# gcsh-2 (Glycine cleavage system H protein) in Caenorhabditis elegans

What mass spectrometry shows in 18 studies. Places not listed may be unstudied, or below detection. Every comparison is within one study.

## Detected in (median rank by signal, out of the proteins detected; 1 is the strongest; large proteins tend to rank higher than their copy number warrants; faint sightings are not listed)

whole organism  no. 820 of 4500 (5 studies, 500 to 2200)
whole body  no. 880 of 4900 (4 studies, 300 to 1100)
whole animal  no. 1300 of 4700 (4 studies, 980 to 2300)
intestine  no. 860 of 2100 (1 study)
adult worm  no. 850 of 2100 (1 study)
gonad  no. 1700 of 2500 (1 study)
young adult  no. 2800 of 5200 (2 studies, 2500 to 3000)

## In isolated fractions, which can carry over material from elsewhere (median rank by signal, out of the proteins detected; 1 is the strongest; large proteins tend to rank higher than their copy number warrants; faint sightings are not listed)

whole-animal lysate, soluble fraction  no. 890 of 4000 (1 study)

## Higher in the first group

daf-2(e1370) vs wild type, both at day 15 of adulthood [whole adult C. elegans worms]: 1.6x (n=4)

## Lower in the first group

day 15 vs day 1 of adulthood, wild type [whole adult C. elegans worms]: 1.7x (n=4)

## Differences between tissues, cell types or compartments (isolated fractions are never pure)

gonad vs intestine, single-worm tissue [Caenorhabditis elegans]: 4.5x lower (n=6)
gonad vs intestine, tissue pooled from five worms [Caenorhabditis elegans]: 7.3x lower (n=4)
gonad vs intestine [Caenorhabditis elegans]: 15x lower (n=3)